Title: Equus caballus Heterogeneous nuclear ribonucleoprotein A0 (HNRNPA0)

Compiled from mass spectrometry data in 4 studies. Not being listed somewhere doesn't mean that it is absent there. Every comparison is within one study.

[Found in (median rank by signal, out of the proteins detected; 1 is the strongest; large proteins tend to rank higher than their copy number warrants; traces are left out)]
- endometrium [rank 510 of 2000 (1 study)]
- common digital extensor tendon [rank 1500 of 3800 (1 study)]
- superficial digital flexor tendon [rank 1700 of 4600 (1 study)]
- deep digital flexor tendon [rank 1700 of 3900 (1 study)]
- right atrium [rank 1600 of 3000 (1 study)]
- left atrium [rank 1700 of 3100 (1 study)]
- myofibroblasts [rank 1900 of 3200 (1 study)]
- left ventricle [rank 1800 of 2700 (1 study)]